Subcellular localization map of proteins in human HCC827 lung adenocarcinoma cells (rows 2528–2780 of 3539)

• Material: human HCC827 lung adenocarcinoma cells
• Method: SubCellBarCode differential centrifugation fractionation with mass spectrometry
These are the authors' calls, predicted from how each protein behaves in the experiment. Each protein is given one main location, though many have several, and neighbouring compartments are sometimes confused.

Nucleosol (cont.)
gene,accession,protein name,note
H6PD,O95479,GDH/6PGL endoplasmic bifunctional protein,annotated in UniProt as endoplasmic reticulum
HAT1,O14929,Histone acetyltransferase type B catalytic subunit,
HCFC1,P51610,Host cell factor 1,
HDAC1,Q13547,Histone deacetylase 1,
HDAC2,Q92769,Histone deacetylase 2,
HDLBP,Q00341,Vigilin,
HECA,Q9UBI9,Headcase protein homolog,
HELLS,Q9NRZ9,Lymphoid-specific helicase,
HEXA,P06865,Beta-hexosaminidase subunit alpha,annotated in UniProt as lysosome
HEXB,P07686,Beta-hexosaminidase subunit beta,annotated in UniProt as lysosome and cytoplasmic vesicle
HEXIM1,O94992,Protein HEXIM1,
HEXIM2,Q96MH2,Protein HEXIM2,
HIRIP3,Q9BW71,HIRA-interacting protein 3,
HIVEP1,P15822,Zinc finger protein 40,
HK2,P52789,Hexokinase-2,annotated in UniProt as mitochondrion and cytoplasm
HMG20B,Q9P0W2,SWI/SNF-related matrix-associated actin-dependent regulator of chromatin subfamily E member 1-related,
HMGXB3,Q12766,HMG domain-containing protein 3,
HNRNPK,P61978,Heterogeneous nuclear ribonucleoprotein K,
HNRNPLL,Q8WVV9,Heterogeneous nuclear ribonucleoprotein L-like,
HOMEZ,Q8IX15,Homeobox and leucine zipper protein Homez,
HOXB6,P17509,Homeobox protein Hox-B6,
HSF1,Q00613,Heat shock factor protein 1,
HSP90B1,P14625,Endoplasmin,annotated in UniProt as endoplasmic reticulum and sarcoplasmic reticulum lumen
HSPA5,P11021,Endoplasmic reticulum chaperone BiP,annotated in UniProt as endoplasmic reticulum and melanosome
HTATSF1,O43719,17S U2 SnRNP complex component HTATSF1,
HTRA2,O43464,"Serine protease HTRA2, mitochondrial",annotated in UniProt as mitochondrion and endoplasmic reticulum
HYOU1,Q9Y4L1,Hypoxia up-regulated protein 1,annotated in UniProt as endoplasmic reticulum
IFI30,P13284,Gamma-interferon-inducible lysosomal thiol reductase,annotated in UniProt as secreted and lysosome
IFT20,Q8IY31,Intraflagellar transport protein 20 homolog,annotated in UniProt as Golgi and cytoplasm
IGFBP2,P18065,Insulin-like growth factor-binding protein 2,annotated in UniProt as secreted
INTS3,Q68E01,Integrator complex subunit 3,
IQCC,Q4KMZ1,IQ domain-containing protein C,
IRF2,P14316,Interferon regulatory factor 2,
IWS1,Q96ST2,Protein IWS1 homolog,
JMJD1C,Q15652,Probable JmjC domain-containing histone demethylation protein 2C,
JMJD6,Q6NYC1,Bifunctional arginine demethylase and lysyl-hydroxylase JMJD6,
KDM1A,O60341,Lysine-specific histone demethylase 1A,
KDM3A,Q9Y4C1,Lysine-specific demethylase 3A,
KDM4B,O94953,Lysine-specific demethylase 4B,
KDM5C,P41229,Lysine-specific demethylase 5C,
KDM6A,O15550,Lysine-specific demethylase 6A,
KHDRBS1,Q07666,"KH domain-containing, RNA-binding, signal transduction-associated protein 1",
KHSRP,Q92945,Far upstream element-binding protein 2,
KIAA1671,Q9BY89,Uncharacterized protein KIAA1671,
KIF4A,O95239,Chromosome-associated kinesin KIF4A,
KIFC1,Q9BW19,Kinesin-like protein KIFC1,
KLF16,Q9BXK1,Krueppel-like factor 16,
KLF3,P57682,Krueppel-like factor 3,
KLF5,Q13887,Krueppel-like factor 5,
KMT2D,O14686,Histone-lysine N-methyltransferase 2D,
LARP7,Q4G0J3,La-related protein 7,
LDB1,Q86U70,LIM domain-binding protein 1,
LEO1,Q8WVC0,RNA polymerase-associated protein LEO1,
LGMN,Q99538,Legumain,annotated in UniProt as lysosome
LIG1,P18858,DNA ligase 1,
LIG3,P49916,DNA ligase 3,
LIMCH1,Q9UPQ0,LIM and calponin homology domains-containing protein 1,annotated in UniProt as cytoplasm and cytoskeleton
LIN37,Q96GY3,Protein lin-37 homolog,
LIN52,Q52LA3,Protein lin-52 homolog,
LIN54,Q6MZP7,Protein lin-54 homolog,
LIN9,Q5TKA1,Protein lin-9 homolog,
LMO7,Q8WWI1,LIM domain only protein 7,
LRPAP1,P30533,Alpha-2-macroglobulin receptor-associated protein,annotated in UniProt as rough endoplasmic reticulum lumen and endoplasmic reticulum
LRRC41,Q15345,Leucine-rich repeat-containing protein 41,
LUC7L,Q9NQ29,Putative RNA-binding protein Luc7-like 1,
LUC7L3,O95232,Luc7-like protein 3,
LUZP1,Q86V48,Leucine zipper protein 1,
LZTS2,Q9BRK4,Leucine zipper putative tumor suppressor 2,annotated in UniProt as cytoplasm and cytoskeleton
MAD2L1BP,Q15013,MAD2L1-binding protein,
MAML1,Q92585,Mastermind-like protein 1,
MAMLD1,Q13495,Mastermind-like domain-containing protein 1,
MAN2B2,Q9Y2E5,Epididymis-specific alpha-mannosidase,annotated in UniProt as secreted
MANBA,O00462,Beta-mannosidase,annotated in UniProt as lysosome
MANF,P55145,Mesencephalic astrocyte-derived neurotrophic factor,annotated in UniProt as secreted and endoplasmic reticulum
MASTL,Q96GX5,Serine/threonine-protein kinase greatwall,
MAX,P61244,Protein max,
MBD3,O95983,Methyl-CpG-binding domain protein 3,
MBIP,Q9NS73,MAP3K12-binding inhibitory protein 1,
MBNL1,Q9NR56,Muscleblind-like protein 1,
MBTD1,Q05BQ5,MBT domain-containing protein 1,
MCM2,P49736,DNA replication licensing factor MCM2,
MCM3,P25205,DNA replication licensing factor MCM3,
MCM4,P33991,DNA replication licensing factor MCM4,
MCM5,P33992,DNA replication licensing factor MCM5,
MCM6,Q14566,DNA replication licensing factor MCM6,
MCM7,P33993,DNA replication licensing factor MCM7,
MCM9,Q9NXL9,DNA helicase MCM9,
MECOM,Q03112,Histone-lysine N-methyltransferase MECOM,
MED15,Q96RN5,Mediator of RNA polymerase II transcription subunit 15,
MED21,Q13503,Mediator of RNA polymerase II transcription subunit 21,
MED22,Q15528,Mediator of RNA polymerase II transcription subunit 22,
MED26,O95402,Mediator of RNA polymerase II transcription subunit 26,
MED6,O75586,Mediator of RNA polymerase II transcription subunit 6,
MED8,Q96G25,Mediator of RNA polymerase II transcription subunit 8,
MED9,Q9NWA0,Mediator of RNA polymerase II transcription subunit 9,
MEPCE,Q7L2J0,7SK snRNA methylphosphate capping enzyme,
METTL1,Q9UBP6,tRNA (guanine-N(7)-)-methyltransferase,
MIER1,Q8N108,Mesoderm induction early response protein 1,
MIER2,Q8N344,Mesoderm induction early response protein 2,
MIER3,Q7Z3K6,Mesoderm induction early response protein 3,
MINPP1,Q9UNW1,Multiple inositol polyphosphate phosphatase 1,annotated in UniProt as endoplasmic reticulum and secreted
MIS12,Q9H081,Protein MIS12 homolog,
MLH3,Q9UHC1,DNA mismatch repair protein Mlh3,
MLLT1,Q03111,Protein ENL,
MLLT3,P42568,Protein AF-9,
MMS22L,Q6ZRQ5,Protein MMS22-like,
MNAT1,P51948,CDK-activating kinase assembly factor MAT1,
MNT,Q99583,Max-binding protein MNT,
MORC2,Q9Y6X9,ATPase MORC2,
MORC3,Q14149,MORC family CW-type zinc finger protein 3,
MORC4,Q8TE76,MORC family CW-type zinc finger protein 4,
MORF4L1,Q9UBU8,Mortality factor 4-like protein 1,
MPG,P29372,DNA-3-methyladenine glycosylase,
MPLKIP,Q8TAP9,M-phase-specific PLK1-interacting protein,
MRGBP,Q9NV56,MRG/MORF4L-binding protein,
MSH2,P43246,DNA mismatch repair protein Msh2,
MSH3,P20585,DNA mismatch repair protein Msh3,
MSH6,P52701,DNA mismatch repair protein Msh6,
MTBP,Q96DY7,Mdm2-binding protein,
MYBL1,P10243,Myb-related protein A,
MYBL2,P10244,Myb-related protein B,
MYLK,Q15746,"Myosin light chain kinase, smooth muscle",annotated in UniProt as cytoplasm and cell projection
MYSM1,Q5VVJ2,Deubiquitinase MYSM1,
NAB1,Q13506,NGFI-A-binding protein 1,
NABP2,Q9BQ15,SOSS complex subunit B1,
NAGA,P17050,Alpha-N-acetylgalactosaminidase,annotated in UniProt as lysosome
NASP,P49321,Nuclear autoantigenic sperm protein,
NBN,O60934,Nibrin,
NCAPD3,P42695,Condensin-2 complex subunit D3,
NCAPG2,Q86XI2,Condensin-2 complex subunit G2,
NCAPH2,Q6IBW4,Condensin-2 complex subunit H2,
NCOA1,Q15788,Nuclear receptor coactivator 1,
NCOA2,Q15596,Nuclear receptor coactivator 2,
NCOA3,Q9Y6Q9,Nuclear receptor coactivator 3,
NCOA6,Q14686,Nuclear receptor coactivator 6,
NCOR2,Q9Y618,Nuclear receptor corepressor 2,
NELFA,Q9H3P2,Negative elongation factor A,
NELFB,Q8WX92,Negative elongation factor B,
NELFCD,Q8IXH7,Negative elongation factor C/D,
NELFE,P18615,Negative elongation factor E,
NENF,Q9UMX5,Neudesin,annotated in UniProt as secreted and extracellular space
NEXN,Q0ZGT2,Nexilin,annotated in UniProt as cytoplasm and cytoskeleton
NFIA,Q12857,Nuclear factor 1 A-type,
NFYA,P23511,Nuclear transcription factor Y subunit alpha,
NFYB,P25208,Nuclear transcription factor Y subunit beta,
NFYC,Q13952,Nuclear transcription factor Y subunit gamma,
NMT1,P30419,Glycylpeptide N-tetradecanoyltransferase 1,annotated in UniProt as cytoplasm and cytosol
NONO,Q15233,Non-POU domain-containing octamer-binding protein,
NOVA1,P51513,RNA-binding protein Nova-1,
NPC2,P61916,NPC intracellular cholesterol transporter 2,annotated in UniProt as secreted and endoplasmic reticulum
NPTX1,Q15818,Neuronal pentraxin-1,annotated in UniProt as secreted and cytoplasmic vesicle
NRDE2,Q9H7Z3,Nuclear exosome regulator NRDE2,
NRF1,Q16656,Nuclear respiratory factor 1,
NSL1,Q96IY1,Kinetochore-associated protein NSL1 homolog,
NSMCE1,Q8WV22,Non-structural maintenance of chromosomes element 1 homolog,
NSMCE2,Q96MF7,E3 SUMO-protein ligase NSE2,
NSRP1,Q9H0G5,Nuclear speckle splicing regulatory protein 1,
NUDT21,O43809,Cleavage and polyadenylation specificity factor subunit 5,
OTUD5,Q96G74,OTU domain-containing protein 5,
P4HB,P07237,Protein disulfide-isomerase,annotated in UniProt as endoplasmic reticulum and melanosome
PABPN1,Q86U42,Polyadenylate-binding protein 2,
PAF1,Q8N7H5,RNA polymerase II-associated factor 1 homolog,
PAPOLG,Q9BWT3,Poly(A) polymerase gamma,
PARP1,P09874,Poly [ADP-ribose] polymerase 1,
PAXIP1,Q6ZW49,PAX-interacting protein 1,
PBX1,P40424,Pre-B-cell leukemia transcription factor 1,
PBX2,P40425,Pre-B-cell leukemia transcription factor 2,
PBX3,P40426,Pre-B-cell leukemia transcription factor 3,
PCF11,O94913,Pre-mRNA cleavage complex 2 protein Pcf11,
PCGF5,Q86SE9,Polycomb group RING finger protein 5,
PDIA3,P30101,Protein disulfide-isomerase A3,annotated in UniProt as endoplasmic reticulum and melanosome
PDIA4,P13667,Protein disulfide-isomerase A4,annotated in UniProt as endoplasmic reticulum and melanosome
PDIA5,Q14554,Protein disulfide-isomerase A5,annotated in UniProt as endoplasmic reticulum
PDIA6,Q15084,Protein disulfide-isomerase A6,annotated in UniProt as endoplasmic reticulum and cell membrane
PDLIM7,Q9NR12,PDZ and LIM domain protein 7,annotated in UniProt as cytoplasm and cytoskeleton
PDS5A,Q29RF7,Sister chromatid cohesion protein PDS5 homolog A,
PHF21A,Q96BD5,PHD finger protein 21A,
PHLDA3,Q9Y5J5,Pleckstrin homology-like domain family A member 3,annotated in UniProt as cytoplasm and membrane
PIAS4,Q8N2W9,E3 SUMO-protein ligase PIAS4,
PKNOX1,P55347,Homeobox protein PKNOX1,
PLA2G15,Q8NCC3,Lysosomal phospholipase A and acyltransferase,annotated in UniProt as lysosome and secreted
PLD3,Q8IV08,5'-3' exonuclease PLD3,annotated in UniProt as endoplasmic reticulum and lysosome
PLEKHA3,Q9HB20,Pleckstrin homology domain-containing family A member 3,annotated in UniProt as Golgi
PLEKHG3,A1L390,Pleckstrin homology domain-containing family G member 3,annotated in UniProt as cytoplasm and cytoskeleton
PNKP,Q96T60,Bifunctional polynucleotide phosphatase/kinase,
POFUT1,Q9H488,GDP-fucose protein O-fucosyltransferase 1,annotated in UniProt as endoplasmic reticulum
POFUT2,Q9Y2G5,GDP-fucose protein O-fucosyltransferase 2,annotated in UniProt as endoplasmic reticulum and Golgi
POGLUT1,Q8NBL1,Protein O-glucosyltransferase 1,annotated in UniProt as endoplasmic reticulum
POLB,P06746,DNA polymerase beta,
POLD1,P28340,DNA polymerase delta catalytic subunit,
POLD2,P49005,DNA polymerase delta subunit 2,
POLD3,Q15054,DNA polymerase delta subunit 3,
POLE,Q07864,DNA polymerase epsilon catalytic subunit A,
POLE2,P56282,DNA polymerase epsilon subunit 2,
POLR3F,Q9H1D9,DNA-directed RNA polymerase III subunit RPC6,
POT1,Q9NUX5,Protection of telomeres protein 1,
POU2F1,P14859,"POU domain, class 2, transcription factor 1",
PPIC,P45877,Peptidyl-prolyl cis-trans isomerase C,annotated in UniProt as cytoplasm
PPP1R10,Q96QC0,Serine/threonine-protein phosphatase 1 regulatory subunit 10,
PPP1R8,Q12972,Nuclear inhibitor of protein phosphatase 1,
PPP1R9B,Q96SB3,Neurabin-2,
PPP4C,P60510,Serine/threonine-protein phosphatase 4 catalytic subunit,
PPP4R2,Q9NY27,Serine/threonine-protein phosphatase 4 regulatory subunit 2,
PPRC1,Q5VV67,Peroxisome proliferator-activated receptor gamma coactivator-related protein 1,
PPT1,P50897,Palmitoyl-protein thioesterase 1,annotated in UniProt as lysosome and secreted
PPWD1,Q96BP3,Peptidylprolyl isomerase domain and WD repeat-containing protein 1,
PQBP1,O60828,Polyglutamine-binding protein 1,
PRC1,O43663,Protein regulator of cytokinesis 1,
PRCC,Q92733,Proline-rich protein PRCC,
PRCP,P42785,Lysosomal Pro-X carboxypeptidase,annotated in UniProt as lysosome
PRIM1,P49642,DNA primase small subunit,
PRIM2,P49643,DNA primase large subunit,
PRKCSH,P14314,Glucosidase 2 subunit beta,annotated in UniProt as endoplasmic reticulum
PRMT1,Q99873,Protein arginine N-methyltransferase 1,
PRMT6,Q96LA8,Protein arginine N-methyltransferase 6,
PRPF38B,Q5VTL8,Pre-mRNA-splicing factor 38B,
PRPF39,Q86UA1,Pre-mRNA-processing factor 39,
PRPF40A,O75400,Pre-mRNA-processing factor 40 homolog A,
PRR12,Q9ULL5,Proline-rich protein 12,
PRR14L,Q5THK1,Protein PRR14L,
PSME3,P61289,Proteasome activator complex subunit 3,
PSPC1,Q8WXF1,Paraspeckle component 1,
PTBP2,Q9UKA9,Polypyrimidine tract-binding protein 2,
PUF60,Q9UHX1,Poly(U)-binding-splicing factor PUF60,
PUS10,Q3MIT2,tRNA pseudouridine synthase Pus10,
PUS3,Q9BZE2,tRNA pseudouridine(38/39) synthase,
PYGO2,Q9BRQ0,Pygopus homolog 2,
QKI,Q96PU8,KH domain-containing RNA-binding protein QKI,
QSER1,Q2KHR3,Glutamine and serine-rich protein 1,
RAD18,Q9NS91,E3 ubiquitin-protein ligase RAD18,
RAD50,Q92878,DNA repair protein RAD50,
RAD54L2,Q9Y4B4,Helicase ARIP4,
RAD9A,Q99638,Cell cycle checkpoint control protein RAD9A,
RANBP3,Q9H6Z4,Ran-binding protein 3,
RARA,P10276,Retinoic acid receptor alpha,
RARG,P13631,Retinoic acid receptor gamma,
RAVER1,Q8IY67,Ribonucleoprotein PTB-binding 1,
RBBP4,Q09028,Histone-binding protein RBBP4,
RBBP5,Q15291,Retinoblastoma-binding protein 5,
RBBP6,Q7Z6E9,E3 ubiquitin-protein ligase RBBP6,
RBBP7,Q16576,Histone-binding protein RBBP7,
RBBP8,Q99708,DNA endonuclease RBBP8,
RBL1,P28749,Retinoblastoma-like protein 1,
RBL2,Q08999,Retinoblastoma-like protein 2,
RBM23,Q86U06,Probable RNA-binding protein 23,
RBM25,P49756,RNA-binding protein 25,
RBM26,Q5T8P6,RNA-binding protein 26,
RBM27,Q9P2N5,RNA-binding protein 27,
RBM33,Q96EV2,RNA-binding protein 33,
RBM41,Q96IZ5,RNA-binding protein 41,
RBPJ,Q06330,Recombining binding protein suppressor of hairless,
RCN1,Q15293,Reticulocalbin-1,annotated in UniProt as endoplasmic reticulum
RCN3,Q96D15,Reticulocalbin-3,annotated in UniProt as endoplasmic reticulum